**SNRPA1 – LRRcap domain-containing protein, Gallus gallus**

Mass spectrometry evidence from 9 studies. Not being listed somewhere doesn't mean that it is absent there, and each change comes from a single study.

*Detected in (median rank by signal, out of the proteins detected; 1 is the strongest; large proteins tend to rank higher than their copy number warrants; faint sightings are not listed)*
• chondrogenic micromass culture  rank 260 of 5900 (1 study)
• DT40 cells  rank 490 of 5100 (2 studies, 490 to 500)
• brain  rank 770 of 6300 (1 study)
• midbrain  rank 810 of 5800 (1 study)
• embryonic fibroblasts  rank 840 of 2300 (1 study)
• liver  rank 1400 of 5300 (1 study)
• bursa of Fabricius (Gallus gallus with Reticuloendotheliosis virus)  rank 2100 of 5600 (1 study)

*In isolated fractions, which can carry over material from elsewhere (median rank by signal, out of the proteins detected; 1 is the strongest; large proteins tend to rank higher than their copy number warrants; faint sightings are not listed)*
• DT40 cells, chromatin  rank 490 of 4200 (1 study)

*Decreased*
• day 15 vs day 1 of chondrogenic culture [chondrogenic micromass cultures from chicken embryonic limb bud chondroprogenitor cells]: 2.9x (n=3)
• day 6 vs day 1 of chondrogenic culture [chondrogenic micromass cultures from chicken embryonic limb bud chondroprogenitor cells]: 3.4x (n=3)

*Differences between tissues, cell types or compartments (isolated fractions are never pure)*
• migrasomes (collagen) vs cell body [Gallus gallus embryo cells]: 2.1x lower (n=3)
• migrasomes (trypsin) vs cell body [Gallus gallus embryo cells]: 1.9x lower (n=2)